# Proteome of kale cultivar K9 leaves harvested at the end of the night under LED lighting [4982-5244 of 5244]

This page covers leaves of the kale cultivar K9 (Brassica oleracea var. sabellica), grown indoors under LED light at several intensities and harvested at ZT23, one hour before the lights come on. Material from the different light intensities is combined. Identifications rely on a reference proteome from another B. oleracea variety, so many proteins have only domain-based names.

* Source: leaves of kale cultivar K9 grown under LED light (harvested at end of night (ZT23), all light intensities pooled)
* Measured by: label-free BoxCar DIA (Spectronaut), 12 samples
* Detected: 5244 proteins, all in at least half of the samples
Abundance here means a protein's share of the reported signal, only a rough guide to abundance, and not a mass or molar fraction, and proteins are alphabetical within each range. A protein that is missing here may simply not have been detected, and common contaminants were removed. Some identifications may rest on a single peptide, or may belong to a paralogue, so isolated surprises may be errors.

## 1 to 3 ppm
Id,Name
A0A0D2ZPF8,Ketoreductase domain-containing protein
A0A0D2ZQ33,FSH1 domain-containing protein
A0A0D2ZR64,GRAS domain-containing protein
A0A0D3A1T9,Cyclase family protein
A0A0D3A210,RBR-type E3 ubiquitin transferase
A0A0D3A414,Uncharacterized protein
A0A0D3AFJ7,Uncharacterized protein
A0A0D3AIQ0,"Thylakoid membrane protein TERC, chloroplastic"
A0A0D3AIU9,WD_REPEATS_REGION domain-containing protein
A0A0D3AQR6,B box-type domain-containing protein
A0A0D3AZY7,WD_REPEATS_REGION domain-containing protein
A0A0D3B111,Chalcone synthase
A0A0D3B1N0,Gamma-tubulin complex component
A0A0D3BAH7,WD_REPEATS_REGION domain-containing protein
A0A0D3BAY1,chitinase
A0A0D3BHA4,Ubiquitin-like protease family profile domain-containing protein
A0A0D3BL95,PLCXc domain-containing protein
A0A0D3BN57,DUF7755 domain-containing protein
A0A0D3BSA2,Peroxidase
A0A0D3C8W3,Multiple inositol polyphosphate phosphatase 1
A0A0D3C987,Secretory carrier-associated membrane protein
A0A0D3CEG1,Alba domain-containing protein
A0A0D3CUD7,1-acylglycerol-3-phosphate O-acyltransferase
A0A0D3CYX7,J domain-containing protein
A0A0D3D563,Kri1_C domain-containing protein
A0A0D3DFR0,Protein kinase domain-containing protein
A0A0D3DH53,Omega-protein
A0A0D3DRI8,60S ribosomal protein L13
A0A0D3DY81,GH10 domain-containing protein
A0A0D3DYM0,TPT domain-containing protein
A0A0D3E1G8,Peptidase S9 prolyl oligopeptidase catalytic domain-containing protein
A0A0D3E2N7,SCP domain-containing protein
A0A0D3EAA8,Uncharacterized protein
A0A0D3ECM7,MFS domain-containing protein
A0A0D3EID1,RNB domain-containing protein

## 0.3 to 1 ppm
Gene or accession,Description
A0A0D2ZQE4,Cysteinyl-tRNA synthetase
A0A0D2ZR66,AAA domain-containing protein
A0A0D2ZSD8,CCHC-type domain-containing protein
A0A0D2ZVC2,Uncharacterized protein
A0A0D3A3Q4,Uncharacterized protein
A0A0D3A5Y4,PNP_UDP_1 domain-containing protein
A0A0D3A7U5,60S ribosome subunit biogenesis protein NIP7 homolog
A0A0D3AA66,Phospholipid-transporting ATPase
A0A0D3ADA5,"Glucan endo-1,3-beta-D-glucosidase"
A0A0D3AER3,Exocyst complex component Sec8
A0A0D3AF18,Glycosyltransferase family 92 protein
A0A0D3AFM0,Histone deacetylase
A0A0D3AHJ6,Importin subunit alpha
A0A0D3AK31,NAD(+) diphosphatase
A0A0D3ALH1,SNRNP27 domain-containing protein
A0A0D3APW3,Uncharacterized protein
A0A0D3AR35,SHSP domain-containing protein
A0A0D3AXW7,3'-5' exonuclease domain-containing protein
A0A0D3B090,Agmatine deiminase
A0A0D3B0R4,Mechanosensitive ion channel MscS domain-containing protein
A0A0D3B1J6,MHD domain-containing protein
A0A0D3B232,40S ribosomal protein S8
A0A0D3B4K1,26S proteasome non-ATPase regulatory subunit 1 homolog
A0A0D3B5M1,DUF7903 domain-containing protein
A0A0D3B5M8,Transcription elongation factor TFIIS
A0A0D3B5P9,Haloacid dehalogenase-like hydrolase domain-containing protein Sgpp
A0A0D3B617,F-box domain-containing protein
A0A0D3B6C3,Complex I-ESSS
A0A0D3B6I0,Glutathione peroxidase
A0A0D3B6R7,Phytocyanin domain-containing protein
A0A0D3B8E3,Protein kinase domain-containing protein
A0A0D3B8M1,DUF4408 domain-containing protein
A0A0D3B9P1,Serine/threonine-protein kinase BSK1-like TPR repeats domain-containing protein
A0A0D3BA75,Arogenate dehydratase
A0A0D3BD14,Sec20 C-terminal domain-containing protein
A0A0D3BDC3,Peptidylprolyl isomerase
A0A0D3BFM4,Phosphoglycerate mutase family protein
A0A0D3BFR9,glutathione transferase
A0A0D3BG62,Cytochrome b5 heme-binding domain-containing protein
A0A0D3BHP2,Helicase ATP-binding domain-containing protein
A0A0D3BI86,Caffeoyl-CoA O-methyltransferase
A0A0D3BIP9,t-SNARE coiled-coil homology domain-containing protein
A0A0D3BJ86,HECT domain-containing protein
A0A0D3BJZ3,Pentacotripeptide-repeat region of PRORP domain-containing protein
A0A0D3BL98,PNP_UDP_1 domain-containing protein
A0A0D3BLL2,Dynamin-type G domain-containing protein
A0A0D3BLP2,Eukaryotic translation initiation factor 3 subunit K
A0A0D3BM15,LisH domain-containing protein
A0A0D3BNB8,RNA helicase
A0A0D3BUL3,Protein kinase domain-containing protein
A0A0D3BWX6,Uncharacterized protein
A0A0D3BYI9,FAS1 domain-containing protein
A0A0D3BYN3,"Acyl-coenzyme A oxidase 4, peroxisomal"
A0A0D3BZ35,UPF0029 domain-containing protein
A0A0D3C0X5,Phenylalanine ammonia-lyase
A0A0D3C221,LRRNT_2 domain-containing protein
A0A0D3C2F6,Arogenate dehydratase
A0A0D3C2V3,3-oxoacyl-[acyl-carrier-protein] reductase
A0A0D3C2Z9,Ubiquitin-like domain-containing protein
A0A0D3C3E0,TPR_REGION domain-containing protein
A0A0D3C7R1,NEDD8-activating enzyme E1 regulatory subunit
A0A0D3C8S2,Uncharacterized protein
A0A0D3CAA2,Nucleoporin Nup133/Nup155-like N-terminal domain-containing protein
A0A0D3CCU6,RING-type domain-containing protein
A0A0D3CEH9,GBF-interacting protein 1 N-terminal domain-containing protein
A0A0D3CFF0,Ras-related protein RABC1
A0A0D3CH77,DUF7081 domain-containing protein
A0A0D3CHA5,mRNA decay factor PAT1 domain-containing protein
A0A0D3CI40,PUM-HD domain-containing protein
A0A0D3CI45,Armadillo repeat-containing domain-containing protein
A0A0D3CL10,rRNA biogenesis protein RRP5
A0A0D3CRU0,1-phosphatidylinositol-3-phosphate 5-kinase
A0A0D3CU54,Cytochrome P450
A0A0D3CUI2,Uncharacterized protein
A0A0D3CVQ9,GAG1At protein
A0A0D3CYZ7,Epimerase domain-containing protein
A0A0D3D006,TCP domain-containing protein
A0A0D3D0T1,J domain-containing protein
A0A0D3D3X7,Peptidylprolyl isomerase
A0A0D3D7J8,O-methyltransferase domain-containing protein
A0A0D3D819,Uncharacterized protein
A0A0D3D8L5,COP1-interacting protein 7
A0A0D3DBP8,Non-haem dioxygenase N-terminal domain-containing protein
A0A0D3DBT0,HIT domain-containing protein
A0A0D3DDC7,Prefoldin subunit 5
A0A0D3DGB6,GrpE protein homolog
A0A0D3DGG2,AAA domain-containing protein
A0A0D3DGL2,Aminotran_1_2 domain-containing protein
A0A0D3DGP0,TDBD domain-containing protein
A0A0D3DM48,Importin subunit alpha
A0A0D3DN32,Aconitate hydratase
A0A0D3DNX6,RNA cytidine acetyltransferase
A0A0D3DP33,Receptor-like serine/threonine-protein kinase
A0A0D3DQH1,DUF4005 domain-containing protein
A0A0D3DRW7,BAT2 N-terminal domain-containing protein
A0A0D3DSY7,Methyltransf_11 domain-containing protein
A0A0D3DTD6,CRM domain-containing protein
A0A0D3DTI0,FCP1 homology domain-containing protein
A0A0D3DTV5,GlcNAc-1-P transferase
A0A0D3DTY7,Uncharacterized protein
A0A0D3DUR2,Hexosyltransferase
A0A0D3DV09,Pectin acetylesterase
A0A0D3DWU0,RRM domain-containing protein
A0A0D3DYC3,CBS domain-containing protein
A0A0D3DZW2,ABC1 domain-containing protein
A0A0D3E1E5,RRM domain-containing protein
A0A0D3E1L2,LRRNT_2 domain-containing protein
A0A0D3E1X1,BAH domain-containing protein
A0A0D3E2R0,non-specific serine/threonine protein kinase
A0A0D3E788,Protein transport protein sec16
A0A0D3EBG8,RRM domain-containing protein
A0A0D3EBL8,WD_REPEATS_REGION domain-containing protein
A0A0D3EFK9,Protein kinase domain-containing protein
LIP1,"Lipoyl synthase, mitochondrial"

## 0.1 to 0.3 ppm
Id,Protein name
A0A0D2ZSE9,Ubiquitin-like domain-containing protein
A0A0D2ZYY2,Uncharacterized protein
A0A0D2ZZ78,Uncharacterized protein
A0A0D3A879,Uncharacterized protein
A0A0D3ACK4,Protein CASP
A0A0D3AEH6,Myb/SANT-like domain-containing protein
A0A0D3AII9,Uncharacterized protein
A0A0D3AK98,CCT-beta
A0A0D3AM14,Rab3 GTPase-activating protein catalytic subunit
A0A0D3AN50,Uncharacterized protein
A0A0D3AQ79,GMC_OxRdtase_N domain-containing protein
A0A0D3AUJ5,Beta-ketoacyl-[acyl-carrier-protein] synthase I
A0A0D3B0G5,Uncharacterized protein
A0A0D3B6F1,RRM domain-containing protein
A0A0D3B873,Protein kinase domain-containing protein
A0A0D3BFD2,VHS domain-containing protein
A0A0D3BFD4,PKS_ER domain-containing protein
A0A0D3BGY2,Uncharacterized protein
A0A0D3BWJ0,SEC7 domain-containing protein
A0A0D3BXR6,UBC core domain-containing protein
A0A0D3C1S0,Uncharacterized protein
A0A0D3C3A0,F-box domain-containing protein
A0A0D3C3H0,PfkB domain-containing protein
A0A0D3C876,CBM20 domain-containing protein
A0A0D3CAV3,Protein FAM32A-like
A0A0D3CGK1,G-patch domain-containing protein
A0A0D3CTY3,Chalcone-flavonone isomerase family protein
A0A0D3CUB1,"Protein FATTY ACID EXPORT 1, chloroplastic"
A0A0D3CUP7,Importin N-terminal domain-containing protein
A0A0D3D0X7,CCHC-type domain-containing protein
A0A0D3D1E8,Thaumatin-like protein
A0A0D3D6I6,FAD_binding_3 domain-containing protein
A0A0D3D836,Uncharacterized protein
A0A0D3DBT5,Uncharacterized protein
A0A0D3DFV0,Uncharacterized protein
A0A0D3DNX1,Peptidase S59 domain-containing protein
A0A0D3DVH9,DUF868 domain-containing protein
A0A0D3DZZ0,Vacuolar protein sorting-associated protein 51 homolog
A0A0D3E2G9,Uncharacterized protein
A0A0D3E6Y0,Gamma-glutamylcyclotransferase family protein

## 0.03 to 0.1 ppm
Id,Protein name
A0A0D3AIQ9,Mitochondrial fission 1 protein
A0A0D3AZQ4,DUF668 domain-containing protein
A0A0D3BIR4,t-SNARE coiled-coil homology domain-containing protein
A0A0D3DKV6,Uncharacterized protein
A0A0D3DZN5,Methenyltetrahydrofolate cyclohydrolase

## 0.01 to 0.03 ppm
Gene or accession,Protein
A0A0D3DLS1,t-SNARE coiled-coil homology domain-containing protein

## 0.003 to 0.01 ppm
Id,Description
A0A0D3A0D6,Pectate lyase
A0A0D3A1R0,HMG box domain-containing protein
A0A0D3A489,non-specific serine/threonine protein kinase
A0A0D3A5S3,UDP-glucose 4-epimerase
A0A0D3A667,E3 ubiquitin ligase
A0A0D3A7J8,Heat shock 70 kDa protein 17
A0A0D3A877,ADP-ribosylation factor-like protein 5
A0A0D3AI73,Alpha-galactosidase
A0A0D3AIW2,phospholipid:diacylglycerol acyltransferase
A0A0D3AKG0,Uncharacterized protein
A0A0D3AQI3,HVA22-like protein
A0A0D3AQY2,SAM_MT_ERG6_SMT domain-containing protein
A0A0D3AYD3,Uncharacterized protein
A0A0D3B2U4,E3 ubiquitin-protein ligase listerin
A0A0D3B2W6,Fip1 domain-containing protein
A0A0D3B3U0,Uncharacterized protein
A0A0D3B550,Uncharacterized protein
A0A0D3B6K0,Protein kinase domain-containing protein
A0A0D3B9P7,TRUD domain-containing protein
A0A0D3BAD5,Pectin acetylesterase
A0A0D3BFK8,Lipase_GDSL domain-containing protein
A0A0D3BN75,DUF1639 domain-containing protein
A0A0D3BPJ5,Electron transfer flavoprotein-ubiquinone oxidoreductase
A0A0D3C6X6,HMA domain-containing protein
A0A0D3CA70,Valyl-tRNA synthetase
A0A0D3CAE3,BRO1 domain-containing protein
A0A0D3CAH9,WD_REPEATS_REGION domain-containing protein
A0A0D3CD52,"RuBisCO large subunit-binding protein subunit beta, chloroplastic"
A0A0D3CHW6,JmjC domain-containing protein
A0A0D3CPS7,Cytokinin riboside 5'-monophosphate phosphoribohydrolase
A0A0D3CVY5,Bulb-type lectin domain-containing protein
A0A0D3D1H9,Endoplasmic reticulum vesicle transporter C-terminal domain-containing protein
A0A0D3D9B1,PCI domain-containing protein
A0A0D3DD93,HMA domain-containing protein
A0A0D3DHX5,Cold shock domain protein 1
A0A0D3DJV7,ATP-dependent DNA helicase 2 subunit KU80
A0A0D3DPB9,Pep3_Vps18 domain-containing protein
A0A0D3DQL0,4-coumarate--CoA ligase
A0A0D3DQZ8,Polyadenylate-binding protein
A0A0D3DS70,Uncharacterized protein
A0A0D3DSK3,RRM domain-containing protein
A0A0D3E340,Uncharacterized protein
A0A0D3EAL9,ULP_PROTEASE domain-containing protein

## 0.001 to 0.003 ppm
Gene or accession,Name
A0A0D2ZPF3,"Protein COFACTOR ASSEMBLY OF COMPLEX C SUBUNIT B CCB1, chloroplastic"
A0A0D3A3F9,AMP_N domain-containing protein
A0A0D3A8T5,RING-type E3 ubiquitin transferase
A0A0D3A8Y3,Retrotrans_gag domain-containing protein
A0A0D3AKI7,Mitogen-activated protein kinase
A0A0D3AMH6,Pectinesterase
A0A0D3AMR5,"Sec-independent protein translocase protein TATB, chloroplastic"
A0A0D3B4E4,Uncharacterized protein
A0A0D3B6J8,Chitin-binding type-1 domain-containing protein
A0A0D3BPB4,Transcription factor VOZ1
A0A0D3BSS1,Beta-amylase
A0A0D3BU25,Histone H2B
A0A0D3C0N7,Eukaryotic translation initiation factor 3 subunit J
A0A0D3C5G5,Initiator tRNA phosphoribosyl transferase family protein
A0A0D3CA28,Ribosomal_L16 domain-containing protein
A0A0D3CFY5,Protein kinase domain-containing protein
A0A0D3CX15,ADP-ribosyl cyclase/cyclic ADP-ribose hydrolase
A0A0D3CYP8,F-box domain-containing protein
A0A0D3D7N8,PCI domain-containing protein
A0A0D3D8S5,SET domain-containing protein
A0A0D3DB07,Uncharacterized protein
A0A0D3DLQ1,Xyloglucan endotransglucosylase/hydrolase
A0A0D3E1I4,C2 domain-containing protein
A0A0D3E8C1,Dynamin-type G domain-containing protein
A0A0D3EGF5,Mechanosensitive ion channel protein